# PE O-17:1_20:3

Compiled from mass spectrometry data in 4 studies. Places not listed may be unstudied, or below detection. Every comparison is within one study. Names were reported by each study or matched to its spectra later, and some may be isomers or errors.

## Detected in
HEK293 cells (Homo sapiens) | 1 study
tongue (Homo sapiens) | 1 study
A549 cells (Homo sapiens) | 1 study
A549 cells (Homo sapiens with Rickettsia parkeri) | 1 study
CD8+ T cells (Mus musculus) | 1 study

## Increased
phosphoethanolamine (1 day) vs control medium, in activated OT-I CD8+ T cells from mice expanded in culture: 3.2-fold (n=5)
phosphoethanolamine (3 days) vs control medium, in activated OT-I CD8+ T cells from mice expanded in culture: 2.3-fold (n=5)
phosphoethanolamine (5 days) vs control medium, in activated OT-I CD8+ T cells from mice expanded in culture: 2.8-fold (n=5)